Title: XP_003123233.2, NADH dehydrogenase, Sus scrofa

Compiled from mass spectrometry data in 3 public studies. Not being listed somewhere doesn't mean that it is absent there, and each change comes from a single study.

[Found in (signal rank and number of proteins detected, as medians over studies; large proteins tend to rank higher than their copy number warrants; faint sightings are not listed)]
  skeletal muscle (upper arm); no. 390 of 1600 (1 study)
  heart; no. 370 of 1300 (2 studies, 330 to 410)
  skeletal muscle (thigh); no. 440 of 1700 (1 study)
  skeletal muscle; no. 500 of 1800 (2 studies, 410 to 580)
  muscle satellite cells; no. 1400 of 2700 (1 study)